Gallus gallus Dynein light chain roadblock (DYNLRB1)

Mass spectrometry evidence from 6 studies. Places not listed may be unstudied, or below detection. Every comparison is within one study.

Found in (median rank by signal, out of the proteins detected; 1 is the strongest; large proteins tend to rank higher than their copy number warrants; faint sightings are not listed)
brain | rank 640 of 6300 (1 study)
midbrain | rank 870 of 5800 (1 study)
chondrogenic micromass culture | rank 1100 of 5900 (1 study)
DT40 cells | rank 1400 of 5100 (2 studies, 1200 to 1600)
liver | rank 1900 of 5300 (1 study)

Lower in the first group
day 15 vs day 1 of chondrogenic culture — chondrogenic micromass cultures from chicken embryonic limb bud chondroprogenitor cells — 1.5× (n=3)
day 6 vs day 1 of chondrogenic culture — chondrogenic micromass cultures from chicken embryonic limb bud chondroprogenitor cells — 1.8× (n=3)

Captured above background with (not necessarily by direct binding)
anti-GFP pull-down of PCM1-GFP vs IgG control pull-down — pull-downs of centriolar satellites from sucrose gradient fractions of chicken DT40 cells expressing PCM1-GFP — 23× (n=5)
anti-GFP pull-down of PCM1-GFP vs IgG control pull-down, in STIL knockout cells — pull-downs of centriolar satellites from sucrose gradient fractions of chicken STIL knockout DT40 cells expressing PCM1-GFP — quantified only in anti-GFP PCM1 (n=4)